APZ42_018395 (Flavin reductase (NADPH)), Daphnia magna

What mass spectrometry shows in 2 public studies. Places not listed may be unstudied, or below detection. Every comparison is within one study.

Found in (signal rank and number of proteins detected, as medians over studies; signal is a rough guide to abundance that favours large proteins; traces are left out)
whole body; #470 of 4400 (1 study)
whole organism; #760 of 2300 (1 study)
gut; #2800 of 5000 (1 study)